## Saccharomyces cerevisiae SEC31 – Protein transport protein SEC31

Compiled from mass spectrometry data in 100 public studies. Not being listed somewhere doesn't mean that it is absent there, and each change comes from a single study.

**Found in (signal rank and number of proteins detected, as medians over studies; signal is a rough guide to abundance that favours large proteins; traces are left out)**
- colonies: no. 310 of 2500 (1 study)
- cultured cells: no. 390 of 2900 (90 studies, middle half 280 to 520)
- meiotic cells: no. 400 of 2600 (1 study)

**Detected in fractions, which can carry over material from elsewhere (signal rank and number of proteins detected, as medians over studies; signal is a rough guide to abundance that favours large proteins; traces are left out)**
- cultured cells, crude membranes: no. 110 of 3500 (1 study)
- cultured cells, carbonate-washed membranes: no. 330 of 2900 (1 study)
- cultured cells, insoluble fraction: no. 350 of 3000 (2 studies, 280 to 420)
- cultured cells, 24,000 g pellet: no. 410 of 3400 (1 study)
- cultured cells, vacuoles: no. 340 of 2100 (1 study)
- cultured cells, soluble fraction: no. 380 of 2200 (4 studies, 310 to 430)
- cultured cells, cytosol: no. 510 of 2600 (1 study)
- cultured cells, 12,000 g pellet: no. 610 of 3600 (1 study)
- cultured cells, 78,000 g pellet: no. 600 of 2800 (1 study)
- cultured cells, 1,000 g pellet: no. 880 of 3900 (1 study)
- cultured cells, chromatin: no. 1100 of 4300 (2 studies, 920 to 1200)
- cultured cells, 3,000 g pellet: no. 1200 of 3900 (1 study)

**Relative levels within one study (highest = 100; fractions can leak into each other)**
- fractions of cultured cells: crude membranes 100, carbonate-washed membranes 55, whole 36, ER membranes, Rtn1 immunoisolation 31
- fractions of cultured cells: 30 kDa filter retentate 100, 50 kDa filter retentate 59, 100 kDa filter retentate 27
- fractions of cultured cells: 24,000 g pellet 100, cytosol 76, 12,000 g pellet 74, 1,000 g pellet 56, down to 6,000 g pellet 32

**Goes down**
- 10 mM 3-AT (15 min) vs untreated, monosome fraction [sucrose gradient fractions of formaldehyde-crosslinked cytoplasmic extracts from Saccharomyces cerevisiae BY4741 cells]: 2.7-fold (n=4)

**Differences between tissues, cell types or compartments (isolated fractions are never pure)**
- pellet vs supernatant fraction, unstressed [high-speed sedimentation fractions of cross-linked lysate of Saccharomyces cerevisiae cells expressing Myc-tagged Tpk3]: 4-fold lower (n=3)

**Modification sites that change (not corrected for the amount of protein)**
- S1053 phosphorylation (P38968): rim15 deletion vs wild type, both treated with rapamycin for 1 h [Saccharomyces cerevisiae cells grown in synthetic dextrose complete medium]: 2.5-fold higher (n=3)
- S1053 phosphorylation (P38968): rapamycin for 1 h vs untreated, in npr1 deletion cells [Saccharomyces cerevisiae cells grown in synthetic dextrose complete medium]: 2.1-fold higher (n=3)
- S358 phosphorylation (P38968): 8 days of starvation vs exponential growth, both untreated [Saccharomyces cerevisiae cells grown in SD medium]: quantified only in day 8 untreated (n=3)
- S759 phosphorylation (P38968): nitrogen starvation vs exponential growth, wild type [Saccharomyces cerevisiae wild-type cells grown in synthetic dextrose complete medium]: 1.6-fold lower (n=6)
- S830 phosphorylation (P38968): nitrogen starvation vs exponential growth, wild type [Saccharomyces cerevisiae wild-type cells grown in synthetic dextrose complete medium]: 1.7-fold lower (n=6)
- S833 phosphorylation (P38968): nitrogen starvation vs exponential growth, wild type [Saccharomyces cerevisiae wild-type cells grown in synthetic dextrose complete medium]: 1.7-fold lower (n=6)
- S836 phosphorylation (P38968): rapamycin for 1 h vs untreated, in npr1 deletion cells [Saccharomyces cerevisiae cells grown in synthetic dextrose complete medium]: 1.6-fold higher (n=3)
- S836 phosphorylation (P38968): 8 days of starvation vs exponential growth, both untreated [Saccharomyces cerevisiae cells grown in SD medium]: 7.7-fold lower (n=3)
- S836 phosphorylation (P38968): nitrogen starvation vs exponential growth, wild type [Saccharomyces cerevisiae wild-type cells grown in synthetic dextrose complete medium]: 2.1-fold lower (n=6)
- S970 phosphorylation (P38968): nitrogen starvation vs exponential growth, wild type [Saccharomyces cerevisiae wild-type cells grown in synthetic dextrose complete medium]: 2-fold lower (n=6)
- S974 phosphorylation (P38968): rapamycin for 1 h vs untreated, in npr1 deletion cells [Saccharomyces cerevisiae cells grown in synthetic dextrose complete medium]: 2.6-fold lower (n=3)
- S974 phosphorylation (P38968): nitrogen starvation vs exponential growth, wild type [Saccharomyces cerevisiae wild-type cells grown in synthetic dextrose complete medium]: 4.8-fold lower (n=6)
- S974 phosphorylation (P38968): starvation vs exponential growth [Saccharomyces cerevisiae BY4741 cells]: 3.6-fold higher (n=2)
- S975 phosphorylation (P38968): starvation vs exponential growth [Saccharomyces cerevisiae BY4741 cells]: 7.5-fold higher (n=2)
- S977 phosphorylation (P38968): heat shock vs exponential growth, both untreated [Saccharomyces cerevisiae cells grown in SD medium]: 3-fold lower (n=3)
- S977 phosphorylation (P38968): starvation vs exponential growth [Saccharomyces cerevisiae BY4741 cells]: 4.1-fold higher (n=2)
- S980 phosphorylation (P38968): rim15 deletion vs wild type, both treated with rapamycin for 1 h [Saccharomyces cerevisiae cells grown in synthetic dextrose complete medium]: 2-fold higher (n=3)
- S980 phosphorylation (P38968): heat shock vs exponential growth, both untreated [Saccharomyces cerevisiae cells grown in SD medium]: 4.8-fold lower (n=3)
- S980 phosphorylation (P38968): nitrogen starvation vs exponential growth, wild type [Saccharomyces cerevisiae wild-type cells grown in synthetic dextrose complete medium]: 1.6-fold higher (n=6)
- S980 phosphorylation (P38968): starvation vs exponential growth [Saccharomyces cerevisiae BY4741 cells]: quantified only in Exponential (n=2)
- S988 phosphorylation (P38968): 8 days of starvation vs exponential growth, both untreated [Saccharomyces cerevisiae cells grown in SD medium]: quantified only in exponential untreated (n=3)
- S988 phosphorylation (P38968): heat shock vs exponential growth, both untreated [Saccharomyces cerevisiae cells grown in SD medium]: 5.8-fold lower (n=3)
- S988 phosphorylation (P38968): starvation vs exponential growth [Saccharomyces cerevisiae BY4741 cells]: 2.8-fold higher (n=2)
- S992 phosphorylation (P38968): heat shock vs exponential growth, both untreated [Saccharomyces cerevisiae cells grown in SD medium]: 6.9-fold lower (n=3)
- S992 phosphorylation (P38968): starvation vs exponential growth [Saccharomyces cerevisiae BY4741 cells]: 3.1-fold lower (n=2)
- S997 phosphorylation (P38968): 8 days of starvation vs exponential growth, both untreated [Saccharomyces cerevisiae cells grown in SD medium]: 3.8-fold higher (n=3)
- T1050 phosphorylation (P38968): rapamycin for 1 h vs untreated, in npr1 deletion cells [Saccharomyces cerevisiae cells grown in synthetic dextrose complete medium]: 2-fold higher (n=3)
- T1050 phosphorylation (P38968): 8 days of starvation vs exponential growth, both untreated [Saccharomyces cerevisiae cells grown in SD medium]: 3.6-fold higher (n=3)
- T1050 phosphorylation (P38968): nitrogen starvation vs exponential growth, wild type [Saccharomyces cerevisiae wild-type cells grown in synthetic dextrose complete medium]: 2.1-fold higher (n=6)
- T1050 phosphorylation (P38968): starvation vs exponential growth [Saccharomyces cerevisiae BY4741 cells]: 5.2-fold lower (n=2)
- T458 phosphorylation (P38968): rapamycin for 1 h vs untreated, in npr1 deletion cells [Saccharomyces cerevisiae cells grown in synthetic dextrose complete medium]: 1.6-fold higher (n=3)
- T458 phosphorylation (P38968): nitrogen starvation vs exponential growth, wild type [Saccharomyces cerevisiae wild-type cells grown in synthetic dextrose complete medium]: 1.9-fold higher (n=6)
- T842 phosphorylation (P38968): 8 days of starvation vs exponential growth, both untreated [Saccharomyces cerevisiae cells grown in SD medium]: quantified only in day 8 untreated (n=3)
- T949 phosphorylation (P38968): nitrogen starvation vs exponential growth, wild type [Saccharomyces cerevisiae wild-type cells grown in synthetic dextrose complete medium]: 2.6-fold lower (n=6)
- T951 phosphorylation (P38968): nitrogen starvation vs exponential growth, wild type [Saccharomyces cerevisiae wild-type cells grown in synthetic dextrose complete medium]: 2.6-fold lower (n=6)